**Gemcitabine versus vehicle in human A375 melanoma cells [1-203 of 611]**

Gemcitabine is a cytidine analog that, once phosphorylated, inhibits ribonucleotide reductase and is built into DNA, stalling replication and triggering the DNA damage response. Human A375 melanoma cells were exposed to 20 nM gemcitabine or DMSO vehicle for 24 hours and whole-cell proteomes were compared.

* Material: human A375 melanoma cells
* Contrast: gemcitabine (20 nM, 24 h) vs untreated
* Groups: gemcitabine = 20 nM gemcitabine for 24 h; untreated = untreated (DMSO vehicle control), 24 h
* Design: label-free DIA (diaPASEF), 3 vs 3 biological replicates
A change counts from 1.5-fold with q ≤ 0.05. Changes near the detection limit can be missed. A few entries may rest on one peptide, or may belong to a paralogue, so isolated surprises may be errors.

Of 6515 proteins tested, 379 were higher and 232 lower in “gemcitabine” than in “untreated”.

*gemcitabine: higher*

| Gene name | Description | Factor | Consistent replicates | q |
| --- | --- | --- | --- | --- |
| POLR1H | DNA-directed RNA polymerase I subunit RPA12 | 4.3× | 3/3 | 0.001 |
| BTG2 | Protein BTG2 | 4.1× | 3/3 | 0.0008 |
| NEDD8 | Ubiquitin-like protein NEDD8 | 3.7× | 3/3 | 0.009 |
| PTMS | Parathymosin | 3.4× | 3/3 | 0.006 |
| SFN | 14-3-3 protein sigma | 3.4× | 3/3 | 4e-05 |
| BCL7B | B-cell CLL/lymphoma 7 protein family member B | 3.2× | 3/3 | 0.007 |
| CDKN1A | Cyclin-dependent kinase inhibitor 1 | 3.2× | 3/3 | 0.02 |
| JUN | Transcription factor Jun | 3.1× | 3/3 | 0.0004 |
| SMTN | Smoothelin | 3× | 3/3 | 7e-05 |
| NOL3 | Nucleolar protein 3 | 3× | 3/3 | 0.0001 |
| HLA-DMA | HLA class II histocompatibility antigen, DM alpha chain | 2.9× | 3/3 | 0.0006 |
| TK1 | Thymidine kinase, cytosolic | 2.9× | 3/3 | 4e-05 |
| BIRC5 | Baculoviral IAP repeat-containing protein 5 | 2.8× | 3/3 | 0.007 |
| TMEM123 | Porimin | 2.8× | 3/3 | 0.004 |
| NME2 | Nucleoside diphosphate kinase B | 2.8× | 3/3 | 0.004 |
| COX6B1 | Cytochrome c oxidase subunit 6B1 | 2.7× | 3/3 | 0.0003 |
| CDCA5 | Sororin | 2.7× | 3/3 | 0.0001 |
| TIMM8A | Mitochondrial import inner membrane translocase subunit Tim8 A | 2.6× | 3/3 | 0.0004 |
| TACC3 | Transforming acidic coiled-coil-containing protein 3 | 2.6× | 3/3 | 0.0003 |
| NDUFV3 | NADH dehydrogenase [ubiquinone] flavoprotein 3, mitochondrial | 2.6× | 3/3 | 0.01 |
| MTCL1 | Microtubule cross-linking factor 1 | 2.6× | 3/3 | 0.01 |
| TCEAL1 | Transcription elongation factor A protein-like 1 | 2.5× | 3/3 | 0.03 |
| LLPH | Protein LLP homolog | 2.5× | 3/3 | 0.003 |
| UBE2A | Ubiquitin-conjugating enzyme E2 A | 2.5× | 3/3 | 0.0003 |
| FHL3 | Four and a half LIM domains protein 3 | 2.5× | 3/3 | 0.0009 |
| SGO1 | Shugoshin 1 | 2.4× | 3/3 | 0.001 |
| CKAP2 | Cytoskeleton-associated protein 2 | 2.4× | 3/3 | 0.0003 |
| COTL1 | Coactosin-like protein | 2.4× | 3/3 | 0.0006 |
| CTHRC1 | Collagen triple helix repeat-containing protein 1 | 2.4× | 3/3 | 0.0002 |
| FKBP1B | Peptidyl-prolyl cis-trans isomerase FKBP1B | 2.3× | 3/3 | 0.003 |
| FAS | Tumor necrosis factor receptor superfamily member 6 | 2.3× | 3/3 | 0.001 |
| NDUFB9 | NADH dehydrogenase [ubiquinone] 1 beta subcomplex subunit 9 | 2.3× | 3/3 | 0.001 |
| RCN3 | Reticulocalbin-3 | 2.3× | 3/3 | 0.001 |
| CSTF2 | Cleavage stimulation factor subunit 2 | 2.3× | 3/3 | 0.009 |
| MED9 | Mediator of RNA polymerase II transcription subunit 9 | 2.3× | 3/3 | 0.01 |
| GMNN | Geminin | 2.3× | 3/3 | 0.0009 |
| AAGAB | Alpha- and gamma-adaptin-binding protein p34 | 2.3× | 3/3 | 0.003 |
| RPL37A | Large ribosomal subunit protein eL43 | 2.3× | 3/3 | 0.001 |
| ECM1 | Extracellular matrix protein 1 | 2.2× | 3/3 | 0.0003 |
| FN3KRP | Ketosamine-3-kinase | 2.2× | 3/3 | 0.02 |
| UBE2B | Ubiquitin-conjugating enzyme E2 B | 2.2× | 3/3 | 0.008 |
| FOSB | Protein FosB | 2.2× | 3/3 | 0.0008 |
| ARHGDIB | Rho GDP-dissociation inhibitor 2 | 2.2× | 3/3 | 0.007 |
| BBC3 | Bcl-2-binding component 3, isoforms 1/2 | 2.2× | 3/3 | 0.005 |
| COX7C | Cytochrome c oxidase subunit 7C, mitochondrial | 2.2× | 3/3 | 0.03 |
| RANBP1 | Ran-specific GTPase-activating protein | 2.2× | 3/3 | 0.003 |
| CRELD2 | Protein disulfide isomerase CRELD2 | 2.2× | 3/3 | 0.0004 |
| CTSZ | Cathepsin Z | 2.1× | 3/3 | 0.0004 |
| ANAPC13 | Anaphase-promoting complex subunit 13 | 2.1× | 3/3 | 0.003 |
| SKP1 | S-phase kinase-associated protein 1 | 2.1× | 3/3 | 0.0008 |
| SLAIN1 | SLAIN motif-containing protein 1 | 2.1× | 3/3 | 0.002 |
| CLSPN | Claspin | 2.1× | 3/3 | 0.001 |
| MAFF | Transcription factor MafF | 2.1× | 3/3 | 0.001 |
| NPTN | Neuroplastin | 2.1× | 3/3 | 0.002 |
| PCYT1A | Choline-phosphate cytidylyltransferase A | 2.1× | 3/3 | 0.0003 |
| MRPL58 | Large ribosomal subunit protein mL62 | 2.1× | 3/3 | 0.0004 |
| LTBR | Tumor necrosis factor receptor superfamily member 3 | 2.1× | 2/2 | 0.03 |
| CLNS1A | Methylosome subunit pICln | 2.1× | 3/3 | 0.01 |
| SLC31A1 | High affinity copper uptake protein 1 | 2.1× | 3/3 | 0.002 |
| RPL15 | Large ribosomal subunit protein eL15 | 2.1× | 3/3 | 0.009 |
| MRPL42 | Large ribosomal subunit protein mL42 | 2.1× | 3/3 | 0.0008 |
| GTSE1 | G2 and S phase-expressed protein 1 | 2.1× | 3/3 | 0.002 |
| ANO2 | Anoctamin-2 | 2.1× | 3/3 | 0.04 |
| ENSA | Alpha-endosulfine | 2.1× | 3/3 | 0.005 |
| PPP1R14C | Protein phosphatase 1 regulatory subunit 14C | 2.1× | 3/3 | 0.02 |
| ANLN | Anillin | 2× | 3/3 | 0.001 |
| FOXM1 | Forkhead box protein M1 | 2× | 3/3 | 0.009 |
| CARHSP1 | Calcium-regulated heat-stable protein 1 | 2× | 3/3 | 0.009 |
| CHMP3 | Charged multivesicular body protein 3 | 2× | 3/3 | 0.0004 |
| EAF1 | ELL-associated factor 1 | 2× | 3/3 | 0.009 |
| ZNF503 | Zinc finger protein 503 | 2× | 3/3 | 0.01 |
| ATP5ME | ATP synthase F(0) complex subunit e, mitochondrial | 2× | 3/3 | 0.03 |
| PSME2 | Proteasome activator complex subunit 2 | 2× | 3/3 | 0.001 |
| ANGPTL2 | Angiopoietin-related protein 2 | 2× | 3/3 | 0.01 |
| CTSB | Cathepsin B | 2× | 3/3 | 0.0004 |
| GCSH | Glycine cleavage system H protein, mitochondrial | 2× | 3/3 | 0.002 |
| PIMREG | Protein PIMREG | 2× | 3/3 | 0.02 |
| PCBD1 | Pterin-4-alpha-carbinolamine dehydratase | 2× | 3/3 | 0.0007 |
| SCO1 | Protein SCO1 homolog, mitochondrial | 2× | 3/3 | 0.02 |
| WBP1L | WW domain binding protein 1-like | 2× | 2/2 | 0.005 |
| CRIPT | Cysteine-rich PDZ-binding protein | 2× | 3/3 | 0.008 |
| SASS6 | Spindle assembly abnormal protein 6 homolog | 2× | 3/3 | 0.0009 |
| SLBP | Histone RNA hairpin-binding protein | 2× | 3/3 | 0.01 |
| ECE1 | Endothelin-converting enzyme 1 | 2× | 3/3 | 0.001 |
| DNPH1 | 5-hydroxymethyl-dUMP N-hydrolase | 2× | 3/3 | 0.0004 |
| LAMP1 | Lysosome-associated membrane glycoprotein 1 | 2× | 3/3 | 0.007 |
| UBE2L3 | Ubiquitin-conjugating enzyme E2 L3 | 2× | 3/3 | 0.008 |
| TPX2 | Targeting protein for Xklp2 | 1.9× | 3/3 | 0.002 |
| SURF6 | Surfeit locus protein 6 | 1.9× | 3/3 | 0.008 |
| TXNDC17 | Thioredoxin domain-containing protein 17 | 1.9× | 3/3 | 0.02 |
| PEBP1 | Phosphatidylethanolamine-binding protein 1 | 1.9× | 3/3 | 0.001 |
| ING1 | Inhibitor of growth protein 1 | 1.9× | 3/3 | 0.04 |
| CD70 | CD70 antigen | 1.9× | 3/3 | 0.001 |
| MRPL32 | Large ribosomal subunit protein bL32m | 1.9× | 3/3 | 0.007 |
| TAX1BP3 | Tax1-binding protein 3 | 1.9× | 3/3 | 0.01 |
| TAGLN3 | Transgelin-3 | 1.9× | 3/3 | 0.0009 |
| SPPL2A | Signal peptide peptidase-like 2A | 1.9× | 3/3 | 0.005 |
| PLEKHF2 | Pleckstrin homology domain-containing family F member 2 | 1.9× | 3/3 | 0.004 |
| AEBP2 | Zinc finger protein AEBP2 | 1.9× | 3/3 | 0.01 |
| POU2F3 | POU domain, class 2, transcription factor 3 | 1.9× | 3/3 | 0.003 |
| RPL29 | Large ribosomal subunit protein eL29 | 1.9× | 3/3 | 0.01 |
| RBM38 | RNA-binding protein 38 | 1.9× | 3/3 | 0.003 |

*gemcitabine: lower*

| Gene | Name | Factor | Consistent replicates | q |
| --- | --- | --- | --- | --- |
| RER1 | Protein RER1 | 4.7× | 3/3 | 0.0004 |
| FAM193A | Protein FAM193A | 3.9× | 3/3 | 4e-05 |
| CDKN1C | Cyclin-dependent kinase inhibitor 1C | 3.6× | 2/2 | 0.0004 |
| ZDHHC13 | Palmitoyltransferase ZDHHC13 | 3.5× | 3/3 | 0.001 |
| H2BC1 | Histone H2B type 1-A | 3× | 3/3 | 0.0003 |
| RBL1 | Retinoblastoma-like protein 1 | 3× | 2/2 | 0.003 |
| TRAM1 | Translocating chain-associated membrane protein 1 | 3× | 2/2 | 0.02 |
| SIK2 | Serine/threonine-protein kinase SIK2 | 2.7× | 2/2 | 0.01 |
| RICTOR | Rapamycin-insensitive companion of mTOR | 2.6× | 2/2 | 0.0006 |
| SMAP | Small acidic protein | 2.6× | 3/3 | 0.001 |
| CNTLN | Centlein | 2.4× | 3/3 | 0.005 |
| TSHZ2 | Teashirt homolog 2 | 2.4× | 3/3 | 0.0007 |
| MBTPS1 | Membrane-bound transcription factor site-1 protease | 2.3× | 2/2 | 0.03 |
| CAMKK2 | Calcium/calmodulin-dependent protein kinase kinase 2 | 2.3× | 2/2 | 0.04 |
| H2BC18 | Histone H2B type 2-F | 2.3× | 3/3 | 0.0006 |
| SPNS1 | Protein spinster homolog 1 | 2.3× | 3/3 | 0.002 |
| SPTBN4 | Spectrin beta chain, non-erythrocytic 4 | 2.3× | 3/3 | 0.005 |
| MIOS | GATOR2 complex protein MIOS | 2.3× | 3/3 | 0.009 |
| ARMC5 | Armadillo repeat-containing protein 5 | 2.3× | 3/3 | 0.002 |
| EMC9 | ER membrane protein complex subunit 9 | 2.2× | 3/3 | 0.002 |
| SRSF2 | Serine/arginine-rich splicing factor 2 | 2.2× | 3/3 | 0.0006 |
| GEMIN2 | Gem-associated protein 2 | 2.2× | 3/3 | 0.001 |
| PCGF6 | Polycomb group RING finger protein 6 | 2.2× | 3/3 | 0.03 |
| DOCK8 | Dedicator of cytokinesis protein 8 | 2.1× | 3/3 | 0.006 |
| TIMM10 | Mitochondrial import inner membrane translocase subunit Tim10 | 2.1× | 3/3 | 0.0008 |
| ZKSCAN4 | Zinc finger protein with KRAB and SCAN domains 4 | 2.1× | 3/3 | 0.001 |
| SNRK | SNF-related serine/threonine-protein kinase | 2.1× | 2/2 | 0.01 |
| CHMP1A | Charged multivesicular body protein 1a | 2.1× | 3/3 | 0.02 |
| NDUFS8 | NADH dehydrogenase [ubiquinone] iron-sulfur protein 8, mitochondrial | 2.1× | 3/3 | 0.0004 |
| POLK | DNA polymerase kappa | 2× | 3/3 | 0.01 |
| ZNF462 | Zinc finger protein 462 | 2× | 3/3 | 0.01 |
| TMA7 | Translation machinery-associated protein 7 | 2× | 3/3 | 0.002 |
| TUBAL3 | Tubulin alpha chain-like 3 | 2× | 3/3 | 0.006 |
| TRIM52 | E3 ubiquitin-protein ligase TRIM52 | 2× | 3/3 | 0.008 |
| ABCG2 | Broad substrate specificity ATP-binding cassette transporter ABCG2 | 2× | 3/3 | 0.007 |
| ZNF546 | Zinc finger protein 546 | 2× | 3/3 | 0.01 |
| SP2 | Transcription factor Sp2 | 2× | 3/3 | 0.001 |
| TRAPPC5 | Trafficking protein particle complex subunit 5 | 2× | 3/3 | 0.006 |
| TPM2 | Tropomyosin beta chain | 2× | 3/3 | 0.001 |
| ANKS3 | Ankyrin repeat and SAM domain-containing protein 3 | 2× | 2/2 | 0.009 |
| SLC29A1 | Equilibrative nucleoside transporter 1 | 2× | 2/2 | 0.03 |
| DPM3 | Dolichol-phosphate mannosyltransferase subunit 3 | 2× | 3/3 | 0.02 |
| ZBTB21 | Zinc finger and BTB domain-containing protein 21 | 2× | 3/3 | 0.001 |
| ARV1 | Protein ARV1 | 1.9× | 2/2 | 0.04 |
| TEFM | Transcription elongation factor, mitochondrial | 1.9× | 3/3 | 0.006 |
| HYLS1 | Centriolar and ciliogenesis-associated protein HYLS1 | 1.9× | 3/3 | 0.006 |
| PHLPP1 | PH domain leucine-rich repeat-containing protein phosphatase 1 | 1.9× | 2/2 | 0.02 |
| KDM4B | Lysine-specific demethylase 4B | 1.9× | 3/3 | 0.01 |
| TMCO1 | Calcium load-activated calcium channel | 1.9× | 3/3 | 0.02 |
| MUC5AC | Mucin-5AC | 1.9× | 3/3 | 0.02 |
| SCAMP2 | Secretory carrier-associated membrane protein 2 | 1.9× | 3/3 | 0.02 |
| H1-10 | Histone H1.10 | 1.9× | 3/3 | 0.001 |
| ATF7 | Cyclic AMP-dependent transcription factor ATF-7 | 1.9× | 3/3 | 0.001 |
| TUBGCP6 | Gamma-tubulin complex component 6 | 1.9× | 3/3 | 0.02 |
| ATAD2 | ATPase family AAA domain-containing protein 2 | 1.9× | 3/3 | 0.0006 |
| GIPC3 | PDZ domain-containing protein GIPC3 | 1.8× | 3/3 | 0.009 |
| KDM5B | Lysine-specific demethylase 5B | 1.8× | 3/3 | 0.004 |
| LRRC41 | Leucine-rich repeat-containing protein 41 | 1.8× | 2/2 | 0.01 |
| RRN3 | RNA polymerase I-specific transcription initiation factor RRN3 | 1.8× | 3/3 | 0.004 |
| NHLRC2 | NHL repeat-containing protein 2 | 1.8× | 3/3 | 0.002 |
| KPNA1 | Importin subunit alpha-5 | 1.8× | 3/3 | 0.005 |
| ULK1 | Serine/threonine-protein kinase ULK1 | 1.8× | 3/3 | 0.009 |
| PI4KA | Phosphatidylinositol 4-kinase alpha | 1.8× | 2/2 | 0.02 |
| MBOAT7 | Membrane-bound acylglycerophosphatidylinositol O-acyltransferase MBOAT7 | 1.8× | 3/3 | 0.003 |
| ATP5PF | ATP synthase peripheral stalk subunit F6, mitochondrial | 1.8× | 3/3 | 0.001 |
| MYH1 | Myosin-1 | 1.8× | 3/3 | 0.02 |
| EP400 | E1A-binding protein p400 | 1.8× | 3/3 | 0.002 |
| POTEE | POTE ankyrin domain family member E | 1.8× | 3/3 | 0.003 |
| DUSP19 | Dual specificity protein phosphatase 19 | 1.8× | 3/3 | 0.004 |
| DNAAF2 | Protein kintoun | 1.8× | 2/2 | 0.02 |
| TMEM245 | Transmembrane protein 245 | 1.8× | 3/3 | 0.007 |
| EXT2 | Exostosin-2 | 1.8× | 3/3 | 0.005 |
| YIF1A | Protein YIF1A | 1.8× | 2/2 | 0.004 |
| CCT6B | T-complex protein 1 subunit zeta-2 | 1.8× | 3/3 | 0.003 |
| CHEK1 | Serine/threonine-protein kinase Chk1 | 1.8× | 3/3 | 0.002 |
| PTCD1 | Pentatricopeptide repeat-containing protein 1, mitochondrial | 1.8× | 3/3 | 0.01 |
| AKR1E2 | 1,5-anhydro-D-fructose reductase | 1.8× | 3/3 | 0.02 |
| SAPCD2 | Suppressor APC domain-containing protein 2 | 1.8× | 3/3 | 0.002 |
| TEAD1 | Transcriptional enhancer factor TEF-1 | 1.8× | 2/2 | 0.02 |
| TAF1B | TATA box-binding protein-associated factor RNA polymerase I subunit B | 1.8× | 3/3 | 0.009 |
| LDAH | Lipid droplet-associated hydrolase | 1.8× | 2/2 | 0.02 |
| GON7 | EKC/KEOPS complex subunit GON7 | 1.8× | 2/2 | 0.03 |
| BRD1 | Bromodomain-containing protein 1 | 1.7× | 3/3 | 0.03 |
| LRRCC1 | Leucine-rich repeat and coiled-coil domain-containing protein 1 | 1.7× | 3/3 | 0.001 |
| PTGR3 | Prostaglandin reductase 3 | 1.7× | 3/3 | 0.02 |
| ENO3 | Beta-enolase | 1.7× | 3/3 | 0.03 |
| PSRC1 | Proline/serine-rich coiled-coil protein 1 | 1.7× | 3/3 | 0.007 |
| KDM4A | Lysine-specific demethylase 4A | 1.7× | 3/3 | 0.01 |
| MFN1 | Mitofusin-1 | 1.7× | 3/3 | 0.04 |
| PPP2R5D | Serine/threonine-protein phosphatase 2A 56 kDa regulatory subunit delta isoform | 1.7× | 3/3 | 0.004 |
| YES1 | Tyrosine-protein kinase Yes | 1.7× | 3/3 | 0.01 |
| EHHADH | Peroxisomal bifunctional enzyme | 1.7× | 3/3 | 0.01 |
| DYNLL1 | Dynein light chain 1, cytoplasmic | 1.7× | 3/3 | 0.005 |
| IPO8 | Importin-8 | 1.7× | 3/3 | 0.002 |
| USP48 | Ubiquitin carboxyl-terminal hydrolase 48 | 1.7× | 3/3 | 0.004 |
| PIAS2 | E3 SUMO-protein ligase PIAS2 | 1.7× | 3/3 | 0.01 |
| SSR1 | Translocon-associated protein subunit alpha | 1.7× | 3/3 | 0.01 |
| AP5B1 | AP-5 complex subunit beta-1 | 1.7× | 3/3 | 0.02 |
| ZNF8 | Zinc finger protein 8 | 1.7× | 3/3 | 0.01 |
| RP2 | Protein XRP2 | 1.7× | 3/3 | 0.007 |
| RAB5C | Ras-related protein Rab-5C | 1.7× | 3/3 | 0.005 |

Several classic p53 targets rise, including CDKN1A (p21), BTG2 and SFN (14-3-3 sigma), together with the transcription factor JUN. Nucleotide-supply enzymes such as TK1 and RRM2 also go up, consistent with cells held in S phase. Some histones, such as H2BC1 and H2BC18, are lower, as expected when DNA synthesis is blocked, because histone production is normally coupled to replication.